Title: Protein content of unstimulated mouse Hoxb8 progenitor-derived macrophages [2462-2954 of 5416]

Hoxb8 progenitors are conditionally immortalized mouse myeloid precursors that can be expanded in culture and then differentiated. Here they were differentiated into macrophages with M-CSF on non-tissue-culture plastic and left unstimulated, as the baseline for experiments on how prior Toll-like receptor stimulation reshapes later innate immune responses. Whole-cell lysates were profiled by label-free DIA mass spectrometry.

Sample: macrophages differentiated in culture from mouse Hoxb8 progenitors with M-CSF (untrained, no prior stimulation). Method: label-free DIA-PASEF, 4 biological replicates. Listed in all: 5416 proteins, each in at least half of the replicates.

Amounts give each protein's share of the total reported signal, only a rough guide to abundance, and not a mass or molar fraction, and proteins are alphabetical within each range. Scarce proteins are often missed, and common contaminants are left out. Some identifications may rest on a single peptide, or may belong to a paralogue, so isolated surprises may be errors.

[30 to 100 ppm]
• A430005L14Rik RIKEN cDNA A430005L14 gene
• Abcd3 ATP-binding cassette sub-family D member 3
• Acot8 Acyl-coenzyme A thioesterase 8
• Actb Actin, cytoplasmic 1
• Actl6b Actin-like protein 6B
• Adam17 Disintegrin and metalloproteinase domain-containing protein 17
• Adnp Activity-dependent neuroprotector homeobox protein
• Afg1l AFG1-like ATPase
• Agpat4 1-acyl-sn-glycerol-3-phosphate acyltransferase delta
• Agpat5 1-acyl-sn-glycerol-3-phosphate acyltransferase epsilon
• Ahcyl1 S-adenosylhomocysteine hydrolase-like protein 1
• Akap10 A-kinase anchor protein 10, mitochondrial
• Akr1e2 1,5-anhydro-D-fructose reductase
• Aoah Acyloxyacyl hydrolase
• Ap1g1 AP-1 complex subunit gamma-1
• Ap1s1 AP-1 complex subunit sigma-1A
• Ap1s2 AP-1 complex subunit sigma-2
• Aplp2 Amyloid beta precursor like protein 2
• App Amyloid-beta precursor protein
• Appl1 DCC-interacting protein 13-alpha
• Arap1 Arf-GAP with Rho-GAP domain, ANK repeat and PH domain-containing protein 1
• Arfrp1 ADP-ribosylation factor-related protein 1
• Arhgap10 Rho GTPase-activating protein 10
• Arhgap12 Rho GTPase-activating protein 12
• Arhgap22 Rho GTPase-activating protein 22
• Arhgap30 Rho GTPase-activating protein 30
• Arih1 E3 ubiquitin-protein ligase ARIH1
• Arl11 ADP-ribosylation factor-like protein 11
• Arl6ip6 ADP-ribosylation factor-like protein 6-interacting protein 6
• Armc8 Armadillo repeat-containing protein 8
• Asap1 Arf-GAP with SH3 domain, ANK repeat and PH domain-containing protein 1
• Asns Asparagine synthetase [glutamine-hydrolyzing]
• Atad3
• Ate1 Arginyl-tRNA--protein transferase 1
• Atp1a4 Sodium/potassium-transporting ATPase subunit alpha-4
• Avl9 Late secretory pathway protein AVL9 homolog
• Bad Bcl2-associated agonist of cell death
• Bag3 BAG family molecular chaperone regulator 3
• Bag5 BAG family molecular chaperone regulator 5
• Bag6 Large proline-rich protein BAG6
• Baiap2 BAR/IMD domain-containing adapter protein 2
• Bcas3 BCAS3 microtubule associated cell migration factor
• Bicd2 Protein bicaudal D homolog 2
• Birc6 Dual E2 ubiquitin-conjugating enzyme/E3 ubiquitin-protein ligase BIRC6
• Blnk B-cell linker protein
• Bloc1s5 Biogenesis of lysosome-related organelles complex 1 subunit 5
• Bloc1s6 Biogenesis of lysosome-related organelles complex 1 subunit 6
• Bnip1 Vesicle transport protein SEC20
• Borcs5 BLOC-1-related complex subunit 5
• Brcc3 Lys-63-specific deubiquitinase BRCC36
• Btaf1
• Bud13 BUD13 homolog
• C1qc Complement C1q subcomponent subunit C
• C4b Complement C4-B
• Carhsp1 Calcium-regulated heat stable protein 1
• Cask Peripheral plasma membrane protein CASK
• Casp7 Caspase-7
• Ccdc127 Coiled-coil domain-containing protein 127
• Ccdc25 Coiled-coil domain-containing protein 25
• Ccdc50 Coiled-coil domain-containing protein 50
• Ccdc6 Coiled-coil domain-containing protein 6
• Cd151 CD151 antigen
• Cd274 Programmed cell death 1 ligand 1
• Cd93 Complement component C1q receptor
• Cdk1 Cyclin-dependent kinase 1
• Cdk14 Cyclin-dependent kinase 14
• Cdk15 Cyclin-dependent kinase 15
• Cdk9 Cyclin-dependent kinase 9
• Cdkn2a
• Cdkn2aip CDKN2A-interacting protein
• Celf1 CUGBP Elav-like family member 1
• Cenpe Centromere-associated protein E
• Cep112 Centrosomal protein of 112 kDa
• Cers5 Ceramide synthase 5
• Cetn3 Centrin-3
• Cfdp1 Craniofacial development protein 1
• Cggbp1 CGG triplet repeat-binding protein 1
• Chid1 Chitinase domain-containing protein 1
• Chmp2b Charged multivesicular body protein 2b
• Chp1 Calcineurin B homologous protein 1
• Ciapin1 Anamorsin
• Cip2a Protein CIP2A
• Clec12a C-type lectin domain family 12 member A
• Cmpk2 UMP-CMP kinase 2, mitochondrial
• Cnp 2',3'-cyclic-nucleotide 3'-phosphodiesterase
• Coa6 Cytochrome c oxidase assembly factor 6 homolog
• Coasy Bifunctional coenzyme A synthase
• Cog3 Conserved oligomeric Golgi complex subunit 3
• Cog4 Conserved oligomeric Golgi complex subunit 4
• Cog5 Conserved oligomeric Golgi complex subunit 5
• Commd2 COMM domain-containing protein 2
• Commd9 COMM domain-containing protein 9
• Comtd1 Catechol O-methyltransferase domain-containing protein 1
• Cox7a1 Cytochrome c oxidase subunit 7A1, mitochondrial
• Cox7b Cytochrome c oxidase subunit 7B, mitochondrial
• Cpox Oxygen-dependent coproporphyrinogen-III oxidase, mitochondrial
• Cpped1 Serine/threonine-protein phosphatase CPPED1
• Cpsf2 Cleavage and polyadenylation specificity factor subunit 2
• Cpsf7 Cleavage and polyadenylation specificity factor subunit 7
• Csf2rb2 Interleukin-3 receptor class 2 subunit beta
• Csnk2a2 Casein kinase II subunit alpha'
• Csnk2b Casein kinase II subunit beta
• Ctbp1 C-terminal-binding protein 1
• Ctnna1 Catenin alpha-1
• Ctr9 RNA polymerase-associated protein CTR9 homolog
• Cul1 Cullin-1
• Cul5 Cullin-5
• Cyp20a1 Cytochrome P450 20A1
• Cyria CYFIP-related Rac1 interactor A
• D17h6s53e Uncharacterized protein C6orf47 homolog
• Dap3 Small ribosomal subunit protein mS29
• Dcaf8 DDB1- and CUL4-associated factor 8
• Ddt D-dopachrome decarboxylase
• Ddx27 Probable ATP-dependent RNA helicase DDX27
• Ddx31 ATP-dependent DNA helicase DDX31
• Ddx42 ATP-dependent RNA helicase DDX42
• Dennd1a DENN domain-containing protein 1A
• Denr Density-regulated protein
• Dffa DNA fragmentation factor subunit alpha
• Dhrs7b Dehydrogenase/reductase SDR family member 7B
• Dhx36 ATP-dependent DNA/RNA helicase DHX36
• Dnajc10 DnaJ homolog subfamily C member 10
• Dnajc19 Mitochondrial import inner membrane translocase subunit TIM14
• Dnttip2 Deoxynucleotidyltransferase terminal-interacting protein 2
• Dock1 Dedicator of cytokinesis protein 1
• Dock11 Dedicator of cytokinesis protein 11
• Dok2 Docking protein 2
• Drap1 Dr1-associated corepressor
• Dynll1 Dynein light chain 1, cytoplasmic
• Dzank1 Double zinc ribbon and ankyrin repeat-containing protein 1
• Eef1e1 Eukaryotic translation elongation factor 1 epsilon-1
• Efr3a Protein EFR3 homolog A
• Eif1ax Eukaryotic translation initiation factor 1A, X-chromosomal
• Eif4g3 Eukaryotic translation initiation factor 4 gamma 3
• Elmo2 Engulfment and cell motility protein 2
• Emc4 ER membrane protein complex subunit 4
• Emc7 Endoplasmic reticulum membrane protein complex subunit 7
• Epn1 Epsin-1
• Esp8
• Evi2a Protein EVI2A
• Exoc3 Exocyst complex component 3
• Exoc5 Exocyst complex component 5
• Exosc9 Exosome complex component RRP45
• Faf1 FAS-associated factor 1
• Fam114a2 Protein FAM114A2
• Fam177a1 Protein FAM177A1
• Fam219a Protein FAM219A
• Fam234a Protein FAM234A
• Fam91a1 Protein FAM91A1
• Fgd4 FYVE, RhoGEF and PH domain-containing protein 4
• Fhip2a FHF complex subunit HOOK interacting protein 2A
• Fhod1 FH1/FH2 domain-containing protein 1
• Ftsj3 pre-rRNA 2'-O-ribose RNA methyltransferase FTSJ3
• Fxr2 RNA-binding protein FXR2
• Gaa Lysosomal alpha-glucosidase
• Gabpa GA-binding protein alpha chain
• Galnt1 Polypeptide N-acetylgalactosaminyltransferase 1
• Gbf1 Golgi-specific brefeldin A-resistance guanine nucleotide exchange factor 1
• Gclc Glutamate--cysteine ligase catalytic subunit
• Gfpt1 Glutamine--fructose-6-phosphate aminotransferase [isomerizing] 1
• Gga2 ADP-ribosylation factor-binding protein GGA2
• Ghdc GH3 domain-containing protein
• Gigyf2 GRB10-interacting GYF protein 2
• Gipc2 PDZ domain-containing protein GIPC2
• Gk Glycerol kinase
• Glipr2 Golgi-associated plant pathogenesis-related protein 1
• Glmp Glycosylated lysosomal membrane protein
• Glul Glutamine synthetase
• Gm14548
• Gm17087
• Gmip GEM-interacting protein
• Gmps GMP synthase [glutamine-hydrolyzing]
• Gngt2 Guanine nucleotide-binding protein G(I)/G(S)/G(O) subunit gamma-T2
• Gnpnat1 Glucosamine 6-phosphate N-acetyltransferase
• Golga7 Golgin subfamily A member 7
• Grhpr Glyoxylate reductase/hydroxypyruvate reductase
• Gripap1 GRIP1-associated protein 1
• Grk2 Beta-adrenergic receptor kinase 1
• Gtf2i General transcription factor II-I
• Guf1 Translation factor Guf1, mitochondrial
• H6pd GDH/6PGL endoplasmic bifunctional protein
• Hccs Holocytochrome c-type synthase
• Hexim1 Protein HEXIM1
• Hkdc1 Hexokinase HKDC1
• Hmgn5 High mobility group nucleosome-binding domain-containing protein 5
• Hspa13 Heat shock 70 kDa protein 13
• Hspa2 Heat shock-related 70 kDa protein 2
• Hspa4l Heat shock 70 kDa protein 4L
• Htatsf1 17S U2 SnRNP complex component HTATSF1
• Idua Alpha-L-iduronidase
• Impact Protein IMPACT
• Inip SOSS complex subunit C
• Inpp5f Phosphatidylinositide phosphatase SAC2
• Ints3 Integrator complex subunit 3
• Irf3 Interferon regulatory factor 3
• Isoc1 Isochorismatase domain-containing protein 1
• Itga4 Integrin alpha-4
• Itgb3 Integrin beta-3
• Jak1 Tyrosine-protein kinase JAK1
• Kcnab2 Voltage-gated potassium channel subunit beta-2
• Kdsr 3-ketodihydrosphingosine reductase
• Kifap3 Kinesin-associated protein 3
• Kmt2a Histone-lysine N-methyltransferase 2A
• Kpna2 Importin subunit alpha-1
• Larp4b La-related protein 4B
• Leo1 RNA polymerase-associated protein LEO1
• Limd1 LIM domain-containing protein 1
• Lims1 LIM and senescent cell antigen-like-containing domain protein 1
• Lrch3 DISP complex protein LRCH3
• Lrch4 Leucine-rich repeat and calponin homology domain-containing protein 4
• Lrrc57 Leucine-rich repeat-containing protein 57
• Lsm4 U6 snRNA-associated Sm-like protein LSm4
• Luc7l Putative RNA-binding protein Luc7-like 1
• Ly9 T-lymphocyte surface antigen Ly-9
• Macroh2a2 Core histone macro-H2A.2
• Mad1l1 Mitotic spindle assembly checkpoint protein MAD1
• Maea E3 ubiquitin-protein transferase MAEA
• Mcrip1 Mapk-regulated corepressor-interacting protein 1
• Mdn1
• Mecp2 Methyl-CpG-binding protein 2
• Med28 Mediator of RNA polymerase II transcription subunit 28
• Metap2 Methionine aminopeptidase 2
• Mgat1 Alpha-1,3-mannosyl-glycoprotein 2-beta-N-acetylglucosaminyltransferase
• Mical1 [F-actin]-monooxygenase MICAL1
• Micos13 MICOS complex subunit MIC13
• Micu2 Calcium uptake protein 2, mitochondrial
• Mindy2 Ubiquitin carboxyl-terminal hydrolase MINDY-2
• Mitf Microphthalmia-associated transcription factor
• Mlkl Mixed lineage kinase domain-like protein
• Mlycd Malonyl-CoA decarboxylase, mitochondrial
• Mmgt1 ER membrane protein complex subunit 5
• Mob2 MOB kinase activator 2
• Mphosph10 U3 small nucleolar ribonucleoprotein protein MPP10
• Mpst 3-mercaptopyruvate sulfurtransferase
• Mri1 Methylthioribose-1-phosphate isomerase
• Mroh1 Maestro heat-like repeat-containing protein family member 1
• Mrpl1 Large ribosomal subunit protein uL1m
• Mrpl18 Large ribosomal subunit protein uL18m
• Mrpl22 Large ribosomal subunit protein uL22m
• Mrpl24 Large ribosomal subunit protein uL24m
• Mrpl33 Large ribosomal subunit protein bL33m
• Mrpl39 Large ribosomal subunit protein mL39
• Mrpl40 Large ribosomal subunit protein mL40
• Mrpl43 Large ribosomal subunit protein mL43
• Mrpl49 Large ribosomal subunit protein mL49
• Mrpl50 Large ribosomal subunit protein mL50
• Mrpl58 Large ribosomal subunit protein mL62
• Mrps17 Small ribosomal subunit protein uS17m
• Mrps18b Small ribosomal subunit protein mS40
• Mrps26 Small ribosomal subunit protein mS26
• Mrps27 Small ribosomal subunit protein mS27
• Mrps33 Small ribosomal subunit protein mS33
• Mrps5 Small ribosomal subunit protein uS5m
• Mrps6 Small ribosomal subunit protein bS6m
• Mrtfb Myocardin-related transcription factor B
• Mst1 Hepatocyte growth factor-like protein
• Mtm1 Myotubularin
• Mtpap Poly(A) RNA polymerase, mitochondrial
• Mvb12a Multivesicular body subunit 12A
• Mycbp c-Myc-binding protein
• Myg1 MYG1 exonuclease
• Ndufa1 NADH dehydrogenase [ubiquinone] 1 alpha subcomplex subunit 1
• Ndufa13 NADH dehydrogenase [ubiquinone] 1 alpha subcomplex subunit 13
• Ndufb11 NADH dehydrogenase [ubiquinone] 1 beta subcomplex subunit 11, mitochondrial
• Nelfa Negative elongation factor A
• Nf2 Merlin
• Nfkb1 Nuclear factor NF-kappa-B p105 subunit
• Nfkb2 Nuclear factor NF-kappa-B p100 subunit
• Nip7 60S ribosome subunit biogenesis protein NIP7 homolog
• Nipsnap1 Protein NipSnap homolog 1
• Nkiras2 NF-kappa-B inhibitor-interacting Ras-like protein 2
• Nlrc5 Protein NLRC5
• Noc4l Nucleolar complex protein 4 homolog
• Nop10 H/ACA ribonucleoprotein complex subunit 3
• Nop53 Ribosome biogenesis protein NOP53
• Nostrin Nostrin
• Nrbp1 Nuclear receptor-binding protein
• Nrp2 Neuropilin-2
• Nsd2 Histone-lysine N-methyltransferase NSD2
• Nt5c3a Cytosolic 5'-nucleotidase 3A
• Nt5dc2
• Nubp1 Cytosolic Fe-S cluster assembly factor NUBP1
• Numb Protein numb homolog
• Nup210 Nuclear pore membrane glycoprotein 210
• Nup35 Nucleoporin NUP35
• Nup88 Nuclear pore complex protein Nup88
• Odr4 Protein odr-4 homolog
• Olfr907
• Osbp Oxysterol-binding protein 1
• Osbpl1a Oxysterol-binding protein-related protein 1
• Oxsm 3-oxoacyl-[acyl-carrier-protein] synthase, mitochondrial
• Pam16 Mitochondrial import inner membrane translocase subunit TIM16
• Paox Peroxisomal N(1)-acetyl-spermine/spermidine oxidase
• Parp14 Protein mono-ADP-ribosyltransferase PARP14
• Pax1 Paired box protein Pax-1
• Pbrm1 Protein polybromo-1
• Pcyt2 Ethanolamine-phosphate cytidylyltransferase
• Pdp1 [Pyruvate dehydrogenase [acetyl-transferring]]-phosphatase 1, mitochondrial
• Pds5b Sister chromatid cohesion protein PDS5 homolog B
• Pecr Peroxisomal trans-2-enoyl-CoA reductase
• Pgam2 Phosphoglycerate mutase 2
• Pgm2l1 Glucose 1,6-bisphosphate synthase
• Pgm5 Phosphoglucomutase-like protein 5
• Pik3c3 Phosphatidylinositol 3-kinase catalytic subunit type 3
• Pip4p1 Type 1 phosphatidylinositol 4,5-bisphosphate 4-phosphatase
• Pla2g15 Lysosomal phospholipase A and acyltransferase
• Plcb2 1-phosphatidylinositol 4,5-bisphosphate phosphodiesterase beta-2
• Plod1 Procollagen-lysine,2-oxoglutarate 5-dioxygenase 1
• Plod3 Multifunctional procollagen lysine hydroxylase and glycosyltransferase LH3
• Plxnc1 Plexin-C1
• Pnpla8 Calcium-independent phospholipase A2-gamma
• Pofut2 GDP-fucose protein O-fucosyltransferase 2
• Poglut3 Protein O-glucosyltransferase 3
• Polr2b DNA-directed RNA polymerase II subunit RPB2
• Ppfibp2 Liprin-beta-2
• Ppih Peptidyl-prolyl cis-trans isomerase H
• Ppme1 Protein phosphatase methylesterase 1
• Ppp1r12c Protein phosphatase 1 regulatory subunit 12C
• Ppp1r8 Nuclear inhibitor of protein phosphatase 1
• Ppp2r1b Serine/threonine-protein phosphatase 2A 65 kDa regulatory subunit A beta isoform
• Ppp4c Serine/threonine-protein phosphatase 4 catalytic subunit
• Ppp4r1 Serine/threonine-protein phosphatase 4 regulatory subunit 1
• Ppp6c Serine/threonine-protein phosphatase 6 catalytic subunit
• Ppp6r3 Serine/threonine-protein phosphatase 6 regulatory subunit 3
• Prkcb Protein kinase C beta type
• Prmt5 Protein arginine N-methyltransferase 5
• Prpf38b Pre-mRNA-splicing factor 38B
• Prpsap2 Phosphoribosyl pyrophosphate synthase-associated protein 2
• Prune1 Exopolyphosphatase PRUNE1
• Psip1 PC4 and SFRS1-interacting protein
• Psmd5 26S proteasome non-ATPase regulatory subunit 5
• Psph Phosphoserine phosphatase
• Ptges2 Prostaglandin E synthase 2
• Ptgs1 Prostaglandin G/H synthase 1
• Rab12 Ras-related protein Rab-12
• Rab24 Ras-related protein Rab-24
• Rab29 Ras-related protein Rab-7L1
• Rab4b Ras-related protein Rab-4B
• Rab7b Ras-related protein Rab-7b
• Rabgap1 Rab GTPase-activating protein 1
• Rabgef1 Rab5 GDP/GTP exchange factor
• Rai14 Ankycorbin
• Ralbp1 RalA-binding protein 1
• Ranbp10 Ran-binding protein 10
• Rasa1
• Rassf4 Ras association domain-containing protein 4
• Rbks Ribokinase
• Rbm15 RNA-binding protein 15
• Rbm22 Pre-mRNA-splicing factor RBM22
• Rbm26 RNA-binding protein 26
• Rbm27 RNA-binding protein 27
• Rcor1 REST corepressor 1
• Rdh13 Retinol dehydrogenase 13
• Renbp N-acylglucosamine 2-epimerase
• Retsat All-trans-retinol 13,14-reductase
• Rfc1 Replication factor C subunit 1
• Rftn1 Raftlin
• Rilpl2 RILP-like protein 2
• Riok3 Serine/threonine-protein kinase RIO3
• Ripk3 Receptor-interacting serine/threonine-protein kinase 3
• Rmc1 Regulator of MON1-CCZ1 complex
• Rmdn1 Regulator of microtubule dynamics protein 1
• Rmdn3 Regulator of microtubule dynamics protein 3
• Rnf114 E3 ubiquitin-protein ligase RNF114
• Rpa1 Replication protein A 70 kDa DNA-binding subunit
• Rpa3 Replication protein A 14 kDa subunit
• Rpe Ribulose-phosphate 3-epimerase
• Rpia Ribose-5-phosphate isomerase
• Rpl7l1 Large ribosomal subunit protein uL30-like 1
• Rrp15 RRP15-like protein
• Rsf1
• Rufy2 RUN and FYVE domain-containing protein 2
• Rwdd1 RWD domain-containing protein 1
• Sart3 Spliceosome associated factor 3, U4/U6 recycling protein
• Sco1 Protein SCO1 homolog, mitochondrial
• Scyl2 SCY1-like protein 2
• Sdf4 45 kDa calcium-binding protein
• Sdhaf2 Succinate dehydrogenase assembly factor 2, mitochondrial
• Sec23ip SEC23-interacting protein
• Seh1l Nucleoporin SEH1
• Senp3 Sentrin-specific protease 3
• Serpinb8 Serpin B8
• Sf3b4 Splicing factor 3B subunit 4
• Shmt1 Serine hydroxymethyltransferase, cytosolic
• Sidt2 SID1 transmembrane family member 2
• Slain2 SLAIN motif-containing protein 2
• Slc23a2 Solute carrier family 23 member 2
• Slc25a10 Mitochondrial dicarboxylate carrier
• Slc25a22 Mitochondrial glutamate carrier 1
• Slc38a7 Sodium-coupled neutral amino acid transporter 7
• Slc39a10 Zinc transporter ZIP10
• Slc9a7 Sodium/hydrogen exchanger 7
• Smarca2 SWI/SNF-related matrix-associated actin-dependent regulator of chromatin subfamily A member 2
• Smc4 Structural maintenance of chromosomes protein 4
• Smchd1 Structural maintenance of chromosomes flexible hinge domain-containing protein 1
• Sms Spermine synthase
• Snrpg Small nuclear ribonucleoprotein G
• Snx17 Sorting nexin-17
• Snx24 Sorting nexin-24
• Snx27 Sorting nexin-27
• Snx7 Sorting nexin-7
• Sp100 Nuclear autoantigen Sp-100
• Sp110 Sp110 nuclear body protein
• Spryd4 SPRY domain-containing protein 4
• Srp19 Signal recognition particle 19 kDa protein
• Srp54 Signal recognition particle subunit SRP54
• Srpk1 SRSF protein kinase 1
• Ssr2 Translocon-associated protein subunit beta
• Ssr3 Translocon-associated protein subunit gamma
• Ssu72 RNA polymerase II subunit A C-terminal domain phosphatase SSU72
• Stap1 Signal-transducing adaptor protein 1
• Stat2 Signal transducer and activator of transcription 2
• Stk26 Serine/threonine-protein kinase 26
• Strn3 Striatin-3
• Strn4 Striatin-4
• Stx6 Syntaxin-6
• Sun1 SUN domain-containing protein 1
• Supt6h Transcription elongation factor SPT6
• Surf4 Surfeit locus protein 4
• Svil Supervillin
• Sympk Symplekin
• Syne1 Nesprin-1
• Syne3 Nesprin-3
• Sypl
• Szrd1 SUZ RNA-binding domain-containing
• Tap1 Antigen peptide transporter 1
• Tbc1d2 TBC1 domain family member 2A
• Tbc1d22a TBC1 domain family member 22A
• Tbcd Tubulin-specific chaperone D
• Tbce Tubulin-specific chaperone E
• Tgfb1 Transforming growth factor beta-1 proprotein
• Thbs1 Thrombospondin-1
• Thoc2 THO complex subunit 2
• Thoc3 THO complex subunit 3
• Thop1 Thimet oligopeptidase
• Tiprl TIP41-like protein
• Tjp2 Tight junction protein 2
• Tk1 Thymidine kinase, cytosolic
• Tlr7 Toll-like receptor 7
• Tma7 Translation machinery-associated protein 7
• Tmbim6 Bax inhibitor 1
• Tmco1 Calcium load-activated calcium channel
• Tmem168 Transmembrane protein 168
• Tmem30a Cell cycle control protein 50A
• Tmod1 Tropomodulin-1
• Tmx2 Thioredoxin-related transmembrane protein 2
• Tmx4 Thioredoxin-related transmembrane protein 4
• Tnfaip2 Tumor necrosis factor alpha-induced protein 2
• Togaram1 TOG array regulator of axonemal microtubules protein 1
• Tor1b Torsin-1B
• Tpcn2 Two pore channel protein 2
• Trappc5 Trafficking protein particle complex subunit 5
• Trem2 Triggering receptor expressed on myeloid cells 2
• Trio Triple functional domain protein
• Trip10 Cdc42-interacting protein 4
• Tsg101 Tumor susceptibility gene 101 protein
• Tstd3 Thiosulfate sulfurtransferase/rhodanese-like domain-containing protein 3
• Ttc5 Tetratricopeptide repeat protein 5
• Tvp23b Golgi apparatus membrane protein TVP23 homolog B
• Uba7 Ubiquitin-like modifier-activating enzyme 7
• Ubap1 Ubiquitin-associated protein 1
• Ube2h Ubiquitin-conjugating enzyme E2 H
• Ube2q1 Ubiquitin-conjugating enzyme E2 Q1
• Ube3a Ubiquitin-protein ligase E3A
• Ubl4a Ubiquitin-like protein 4A
• Uggt2
• Uhrf1 E3 ubiquitin-protein ligase UHRF1
• Uprt Uracil phosphoribosyltransferase homolog
• Usp8 Ubiquitin carboxyl-terminal hydrolase 8
• Utp14a U3 small nucleolar RNA-associated protein 14 homolog A
• Utp20 Small subunit processome component 20 homolog
• Vamp3 Vesicle-associated membrane protein 3
• Vars1 Valine--tRNA ligase
• Vav3 Guanine nucleotide exchange factor VAV3
• Vcpip1 Deubiquitinating protein VCPIP1
• Vmn2r86
• Vnn1 Pantetheinase
• Vps18 Vacuolar protein sorting-associated protein 18 homolog
• Vps41 Vacuolar protein sorting-associated protein 41 homolog
• Vps4a Vacuolar protein sorting-associated protein 4A
• Vti1a Vesicle transport through interaction with t-SNAREs homolog 1A
• Wdr43 WD repeat-containing protein 43
• Wdr77 Methylosome protein WDR77
• Wdr81 WD repeat-containing protein 81
• Wtap Pre-mRNA-splicing regulator WTAP
• Xpnpep3 Xaa-Pro aminopeptidase 3
• Zbtb8os Protein archease
• Zfp384
• Zmat2 Zinc finger matrin-type protein 2
• Znf330 Zinc finger protein 330
• Znf706 Zinc finger protein 706
• Zranb2 Zinc finger Ran-binding domain-containing protein 2
• Zswim6 Zinc finger SWIM domain-containing protein 6